PSMB1 – Proteasome subunit beta type-1 in Homo sapiens (entries 1 to 250 of 1252)

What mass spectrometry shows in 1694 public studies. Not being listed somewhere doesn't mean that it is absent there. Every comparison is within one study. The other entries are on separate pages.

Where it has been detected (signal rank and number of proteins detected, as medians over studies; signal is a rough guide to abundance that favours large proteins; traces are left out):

- cardiac microtissue [no. 87 of 3300 (1 study)]
- HCC1937 cells [no. 160 of 4100 (1 study)]
- CD8+ T cell clones [no. 140 of 2800 (1 study)]
- hepatic progenitor cells [no. 160 of 3400 (1 study)]
- B cells [no. 150 of 2900 (3 studies, 150 to 2900)]
- skin organoid epidermis [no. 240 of 7100 (1 study)]
- SW1463 cells [no. 290 of 8600 (1 study)]
- CD4+ CAR-T cells [no. 220 of 5100 (1 study)]
- semen [no. 140 of 1800 (1 study)]
- SaOS-2 cells [no. 240 of 5400 (2 studies)]
- CD8+ CAR-T cells [no. 270 of 6400 (1 study)]
- cholangiocytes [no. 290 of 7500 (1 study)]
- HEK293T cells (Homo sapiens with Severe acute respiratory syndrome coronavirus 2) [no. 240 of 5200 (1 study)]
- differentiated neurons [no. 190 of 3200 (1 study)]
- Flp-In 293 cells [no. 300 of 7700 (1 study)]
- MDA-MB-415 cells [no. 220 of 4000 (1 study)]
- macrophages [no. 210 of 3600 (2 studies, 140 to 290)]
- Ramos cells [no. 250 of 4500 (5 studies, 190 to 410)]
- olfactory neuroepithelial cells [no. 200 of 2900 (1 study)]
- pancreatic cancer cells [no. 300 of 6300 (3 studies, 240 to 1300)]
- iPSC-derived midbrain dopaminergic neurons [no. 320 of 6800 (2 studies, 260 to 370)]
- liver metastasis [no. 320 of 7000 (1 study)]
- pelvis [no. 290 of 5400 (1 study)]
- rectal cancer [no. 250 of 4000 (1 study)]
- T cells [no. 240 of 3700 (7 studies, 130 to 580)]
- monocyte-derived mature dendritic cells [no. 250 of 3900 (1 study)]
- medulloblastoma tumor [no. 360 of 8300 (1 study)]
- Jurkat cells [no. 300 of 5600 (19 studies, middle half 260 to 480)]
- DU145 cells [no. 320 of 6200 (2 studies, 270 to 370)]
- BT40 cells [no. 280 of 4600 (1 study)]
- mature monocyte-derived dendritic cells [no. 260 of 3800 (1 study)]
- cardiac endothelial cells [no. 380 of 8400 (1 study)]
- 1321N1 cells [no. 440 of 11000 (1 study)]
- stratum corneum [no. 180 of 1800 (2 studies, 78 to 290)]
- brain endothelial cells [no. 390 of 8500 (1 study)]
- liver endothelial cells [no. 400 of 8400 (1 study)]
- mature monocyte-derived dendritic cells (Homo sapiens with human herpesvirus 2) [no. 270 of 3800 (1 study)]
- monocyte-derived mature dendritic cells (Homo sapiens with Human alphaherpesvirus 2) [no. 280 of 3900 (1 study)]
- A1847 cells [no. 300 of 4400 (1 study)]
- pheochromocytoma cells [no. 270 of 3600 (1 study)]
- SCC61 cells [no. 260 of 3300 (1 study)]
- bronchial epithelial cells (Homo sapiens with Severe acute respiratory syndrome coronavirus 2) [no. 330 of 5400 (1 study)]
- mature monocyte-derived dendritic cells (Homo sapiens with human herpesvirus 1) [no. 280 of 3800 (1 study)]
- colon goblet cells [no. 380 of 6800 (1 study)]
- neuroepithelial stem cells [no. 260 of 3200 (1 study)]
- trophectoderm-like cells [no. 420 of 8600 (1 study)]
- B-ALL cells [no. 200 of 1800 (1 study)]
- LS180 cells [no. 480 of 11000 (1 study)]
- BLM cells [no. 400 of 7700 (1 study)]
- lung endothelial cells [no. 430 of 8500 (1 study)]
- EGI-1 cells [no. 350 of 5800 (1 study)]
- NCI-H2030 cells [no. 350 of 5600 (2 studies, 300 to 390)]
- SK-MEL-2 cells [no. 380 of 6600 (1 study)]
- OV81.2 cells [no. 400 of 7200 (1 study)]
- SK-MEL-147 cells [no. 420 of 8000 (1 study)]
- blood outgrowth endothelial cells [no. 430 of 8300 (1 study)]
- EA.hy926 cells [no. 420 of 7900 (2 studies, 400 to 440)]
- LN-229 cells [no. 250 of 2900 (1 study)]
- OECM-1 cells [no. 390 of 6700 (1 study)]
- LX-2 cells [no. 410 of 7300 (2 studies, 300 to 510)]
- HEK293 Flp-In cells [no. 440 of 8400 (1 study)]
- memory T cells [no. 360 of 5500 (1 study)]
- kidney endothelial cells [no. 440 of 8500 (1 study)]
- monocyte-derived mature dendritic cells (Homo sapiens with Human alphaherpesvirus 1) [no. 300 of 3900 (1 study)]
- H1299 cells [no. 410 of 7300 (3 studies, 270 to 630)]
- iPSC-derived cardiomyocyte differentiation culture [no. 320 of 4400 (1 study)]
- brain microvascular endothelial cells [no. 350 of 4900 (5 studies, 330 to 440)]
- iPSC-derived myoblasts [no. 380 of 5700 (1 study)]
- mobilized peripheral blood CD34+ cells [no. 460 of 8300 (1 study)]
- cortical plate [no. 260 of 2600 (1 study)]
- PC-3 and PC-3M cells [no. 260 of 2600 (1 study)]
- hepatocyte-like cells [no. 290 of 3300 (1 study)]
- LPS141 cells [no. 420 of 6600 (1 study)]
- MelJuSo cells [no. 360 of 5000 (2 studies, 350 to 380)]
- LS1034 cells [no. 460 of 7900 (1 study)]
- blood neutrophils [no. 320 of 3800 (9 studies, middle half 310 to 550)]
- bronchial epithelial cells (Homo sapiens with Severe acute respiratory syndrome-related coronavirus) [no. 380 of 5400 (1 study)]
- bone marrow [no. 320 of 3800 (2 studies, 270 to 370)]
- lymphoma cell lines [no. 500 of 9100 (1 study)]
- intestinal organoid monolayers (Homo sapiens with microbial community) [no. 410 of 6300 (1 study)]
- 143B cells [no. 350 of 4500 (1 study)]
- SK-OV-3 cells [no. 350 of 4400 (4 studies, 280 to 560)]
- seminal plasma [no. 150 of 780 (1 study)]
- SK-N-BE(2) cells [no. 420 of 6600 (2 studies, 230 to 620)]
- medulloblastoma [no. 460 of 7700 (2 studies, 350 to 570)]
- DKFZ-BT40 cells [no. 400 of 5600 (1 study)]
- HT-1080 cells [no. 370 of 5000 (5 studies, 320 to 1100)]
- IMR-90 cells [no. 460 of 7500 (1 study)]
- cerebral organoids [no. 390 of 5400 (9 studies, middle half 380 to 660)]
- QBI-293 cells [no. 450 of 7000 (1 study)]
- leukemic stem/progenitor cells [no. 480 of 7800 (1 study)]
- lentoid bodies [no. 500 of 8700 (1 study)]
- ovarian tumor [no. 460 of 7300 (3 studies, 110 to 620)]
- small airway [no. 280 of 2600 (1 study)]
- HGEK-16 gingival keratinocytes (Homo sapiens with Aggregatibacter actinomycetemcomitans) [no. 310 of 3300 (1 study)]
- PNT1A cells [no. 400 of 5300 (1 study)]
- melanoma [no. 470 of 7300 (3 studies, 150 to 1200)]
- IGROV1 cells [no. 390 of 5200 (1 study)]
- MV4-11 cells [no. 440 of 6300 (6 studies, 260 to 670)]
- organotypic epidermis [no. 450 of 6700 (1 study)]
- THP-1 cells (Homo sapiens with Semliki Forest virus) [no. 390 of 4900 (1 study)]
- NCI-H292 cells [no. 250 of 2000 (1 study)]
- HMEC-1 cells [no. 320 of 3300 (1 study)]
- pancreatic ductal adenocarcinoma xenograft (Homo sapiens with Mus musculus) [no. 300 of 2800 (1 study)]
- A375 cells [no. 420 of 5600 (16 studies, middle half 380 to 600)]
- SK-N-BE(2)-C cells [no. 380 of 4700 (1 study)]
- HGEK-16 gingival keratinocytes (Homo sapiens with Aggregatibacter aphrophilus with Aggregatibacter actinomycetemcomitans) [no. 320 of 3300 (1 study)]
- HGEK-16 gingival keratinocytes (Homo sapiens with Aggregatibacter aphrophilus) [no. 320 of 3300 (1 study)]
- epidermis of skin equivalent [no. 340 of 3700 (1 study)]
- chronic lymphocytic leukemia cells [no. 350 of 3800 (3 studies, 250 to 470)]
- ES-2 cells [no. 400 of 4800 (1 study)]
- RD cells [no. 500 of 7700 (2 studies, 360 to 640)]
- OCI cells [no. 310 of 2900 (1 study)]
- brain organoids (Homo sapiens with Oropouche virus) [no. 410 of 5200 (1 study)]
- articular chondrocytes [no. 490 of 7200 (1 study)]
- MOLM-13 cells [no. 400 of 4800 (4 studies, 130 to 730)]
- SET-2 cells [no. 440 of 5900 (1 study)]
- transplanted colon organoids [no. 400 of 4700 (1 study)]
- HEL cells [no. 430 of 5500 (1 study)]
- patient-derived glioblastoma cells [no. 370 of 4100 (1 study)]
- MKL-1 cells (Homo sapiens with Merkel cell polyomavirus) [no. 360 of 3900 (1 study)]
- A549 cells (Homo sapiens with Influenza B virus) [no. 420 of 5300 (1 study)]
- endothelial colony forming cells [no. 530 of 8300 (1 study)]
- BT-474 cells [no. 440 of 5800 (4 studies, 260 to 1200)]
- activated CD4+ T cells [no. 340 of 3400 (1 study)]
- iPSC-derived neurons [no. 480 of 6800 (6 studies, 160 to 890)]
- MCF-7 cells [no. 380 of 4200 (35 studies, middle half 320 to 700)]
- intermediate monocytes [no. 380 of 4100 (1 study)]
- HFF-1 cells (Homo sapiens with Human betaherpesvirus 5) [no. 420 of 5100 (1 study)]
- prostate cancer organoids [no. 500 of 7100 (1 study)]
- NCI-H1975 cells [no. 440 of 5500 (2 studies, 390 to 490)]
- Panc-1 cells [no. 450 of 5600 (8 studies, middle half 340 to 620)]
- iPSC-derived midbrain progenitor cells [no. 490 of 6700 (1 study)]
- HBEC3-KT cells [no. 410 of 4600 (1 study)]
- ventricular zone [no. 300 of 2600 (1 study)]
- A375R cells [no. 450 of 5600 (1 study)]
- vertebra [no. 460 of 5700 (1 study)]
- HepAD38 cells [no. 400 of 4400 (1 study)]
- WM239A cells [no. 520 of 7200 (1 study)]
- NBL-S cells [no. 380 of 3900 (1 study)]
- Calu-3 cells (Homo sapiens with Severe acute respiratory syndrome coronavirus 2) [no. 520 of 7400 (4 studies, 280 to 1700)]
- AGS cells [no. 440 of 5300 (3 studies, 440 to 630)]
- limbal epithelial stem cells [no. 390 of 4100 (1 study)]
- glioma stem cells [no. 520 of 7000 (3 studies, 340 to 680)]
- lung adenocarcinoma cells [no. 460 of 5600 (3 studies, 260 to 600)]
- K562 cells [no. 480 of 5900 (23 studies, middle half 380 to 690)]
- A549 cells (Homo sapiens with Influenza A virus) [no. 520 of 7100 (4 studies, 290 to 1700)]
- SKOV3-IP1 cells [no. 490 of 6300 (1 study)]
- SNU-387 cells [no. 490 of 6300 (2 studies, 420 to 570)]
- RMG-1 cells [no. 310 of 2500 (1 study)]
- aortic endothelial cells [no. 490 of 6100 (2 studies, 390 to 580)]
- gingival crevicular fluid (Homo sapiens with microbial community) [no. 310 of 2500 (1 study)]
- SD-1 cells [no. 470 of 5700 (1 study)]
- T-REx-293 cells [no. 530 of 7100 (2 studies, 400 to 660)]
- tumor interstitial fluid [no. 300 of 2200 (1 study)]
- DAOY cells [no. 480 of 5900 (2 studies, 200 to 770)]
- NIH:OVCAR-3 cells [no. 440 of 4900 (1 study)]
- red blood cells [no. 160 of 650 (6 studies, 53 to 220)]
- SK-MEL-239 cells [no. 430 of 4700 (1 study)]
- NLF cells [no. 380 of 3600 (1 study)]
- Caco-2 cells [no. 430 of 4500 (7 studies, 310 to 780)]
- iPSC-derived podocytes [no. 370 of 3400 (1 study)]
- microglia [no. 540 of 7200 (1 study)]
- HL-60 cells [no. 430 of 4600 (6 studies, 330 to 1400)]
- lung microvascular endothelial cells [no. 430 of 4600 (1 study)]
- naive T cells [no. 470 of 5400 (1 study)]
- induced regulatory T cells [no. 380 of 3500 (1 study)]
- WaGa cells (Homo sapiens with Merkel cell polyomavirus) [no. 420 of 4200 (1 study)]
- HT-29 cells [no. 540 of 7100 (6 studies, 310 to 2800)]
- Merkel cell carcinoma xenograft tumor (Homo sapiens with Mus musculus) [no. 670 of 11000 (1 study)]
- CD4+ T cells [no. 470 of 5200 (4 studies, 360 to 1300)]
- dermal fibroblasts [no. 470 of 5300 (10 studies, middle half 430 to 520)]
- upper respiratory tract swabs (Homo sapiens with Severe acute respiratory syndrome coronavirus 2) [no. 230 of 1200 (1 study)]
- THP-1 cells [no. 430 of 4400 (20 studies, middle half 330 to 630)]
- KURAMOCHI cells [no. 460 of 5100 (1 study)]
- HGEK-16 gingival keratinocytes [no. 360 of 3100 (1 study)]
- HPNE cells [no. 460 of 4900 (1 study)]
- HPB-ALL cells [no. 380 of 3200 (1 study)]
- sweat [no. 200 of 920 (2 studies)]
- peripheral blood leukocytes [no. 420 of 4100 (1 study)]
- skull [no. 430 of 4200 (2 studies, 420 to 440)]
- ChiPS4 cells [no. 410 of 3900 (1 study)]
- NB4 cells [no. 470 of 4900 (2 studies, 260 to 670)]
- LS174T cells [no. 460 of 4700 (2 studies, 350 to 570)]
- LUHMES cells [no. 460 of 4700 (2 studies, 320 to 600)]
- PANC-1 and stellate cell co-culture [no. 310 of 2200 (1 study)]
- pancreatic stellate cells [no. 350 of 2800 (2 studies, 330 to 370)]
- SW48 cells [no. 390 of 3400 (1 study)]
- iPS cells [no. 420 of 3800 (4 studies, 360 to 540)]
- colorectal adenoma [no. 490 of 5200 (2 studies, 310 to 660)]
- HAP1 cells [no. 570 of 7000 (12 studies, middle half 390 to 1100)]
- ALL-SIL cells [no. 390 of 3300 (1 study)]
- skin fibroblasts [no. 440 of 4100 (8 studies, middle half 360 to 490)]
- HEK293T cells [no. 490 of 5100 (48 studies, middle half 390 to 860)]
- NCI-H838 cells [no. 380 of 3100 (1 study)]
- HepG2 cells [no. 520 of 5800 (19 studies, middle half 450 to 800)]
- PC-3 cells [no. 500 of 5200 (9 studies, middle half 450 to 530)]
- 3D bone model [no. 400 of 3300 (1 study)]
- U251 cells [no. 510 of 5400 (3 studies, 430 to 520)]
- HEK293 cells [no. 500 of 5300 (52 studies, middle half 410 to 850)]
- A549-ACE2 cells (Homo sapiens with Severe acute respiratory syndrome-related coronavirus) [no. 520 of 5700 (1 study)]
- naive B cells [no. 400 of 3300 (2 studies, 130 to 660)]
- HFF-1 cells [no. 480 of 4700 (4 studies, 270 to 580)]
- N/TERT keratinocytes [no. 480 of 4700 (1 study)]
- cardiac organoids [no. 510 of 5200 (2 studies, 410 to 600)]
- EOL-1 cells [no. 530 of 5900 (1 study)]
- DLD-1 cells [no. 430 of 3800 (9 studies, middle half 350 to 470)]
- NT2 cells [no. 550 of 6100 (2 studies, 350 to 740)]
- pluripotent stem cell-derived neurons [no. 450 of 4100 (1 study)]
- HUVEC [no. 540 of 6000 (7 studies, 350 to 840)]
- NT2-D1 cells [no. 490 of 4800 (1 study)]
- epithelium overlying fibroblastic foci [no. 350 of 2500 (1 study)]
- HFF-1 cells (Homo sapiens with Monkeypox virus) [no. 390 of 3000 (1 study)]
- induced pluripotent stem cells [no. 590 of 7000 (20 studies, middle half 490 to 670)]
- intracranial artery [no. 140 of 420 (1 study)]
- cultured cancer cells [no. 650 of 8300 (1 study)]
- CD34+ hematopoietic stem/progenitor cells [no. 590 of 7000 (1 study)]
- MUTZ-3 cells [no. 460 of 4200 (1 study)]
- vertebral bone marrow [no. 200 of 760 (1 study)]
- A549-ACE2 cells (Homo sapiens with Severe acute respiratory syndrome coronavirus 2) [no. 540 of 5700 (3 studies, 540 to 2500)]
- tonsil [no. 510 of 5000 (1 study)]
- umbilical vein endothelial cells [no. 460 of 4100 (6 studies, 280 to 700)]
- pelvis bone marrow [no. 540 of 5500 (1 study)]
- PeTa cells [no. 440 of 3700 (1 study)]
- coronary artery smooth muscle cells [no. 440 of 3600 (2 studies, 340 to 530)]
- bone marrow mesenchymal stem cells [no. 460 of 4000 (3 studies, 440 to 1800)]
- OVSAHO cells [no. 510 of 5000 (1 study)]
- BxPC-3 cells [no. 420 of 3300 (3 studies, 420 to 470)]
- alveoli [no. 270 of 1400 (1 study)]
- H292 cells [no. 300 of 1700 (1 study)]
- MEG-01 cells [no. 630 of 7300 (2 studies, 620 to 630)]
- THP-1 cells (Homo sapiens with Mycobacterium marinum) [no. 400 of 3100 (1 study)]
- SK-N-BE(2) cells (Homo sapiens with Human alphaherpesvirus 3) [no. 550 of 5600 (1 study)]
- LP-1 cells [no. 660 of 8100 (1 study)]
- HPDE cells [no. 370 of 2500 (1 study)]
- JHOC-5 cells [no. 610 of 6900 (2 studies, 390 to 830)]
- KGN cells [no. 470 of 4100 (3 studies, 410 to 500)]
- A431 cells [no. 580 of 6200 (4 studies, 340 to 810)]
- IMR-32 cells [no. 420 of 3200 (1 study)]
- hTERT RPE-1 cells [no. 620 of 7100 (3 studies, 520 to 2500)]
- stem cell-derived cardiomyocyte aggregates [no. 460 of 4000 (1 study)]
- A549-ACE2 cells [no. 560 of 5700 (3 studies, 540 to 2600)]
- iPSC-derived cortical neurons [no. 550 of 5500 (2 studies, 520 to 570)]
- A2780 cells [no. 580 of 6100 (4 studies, 410 to 700)]
- HSB-2 cells [no. 430 of 3300 (1 study)]
- H441 cells [no. 640 of 7600 (3 studies, 480 to 730)]
- skin epidermis [no. 110 of 240 (1 study)]
- neural stem cells [no. 680 of 8400 (2 studies, 640 to 710)]
- OVCAR-3 cells [no. 640 of 7300 (3 studies, 380 to 860)]
- A431/CCKBR cells [no. 440 of 3500 (1 study)]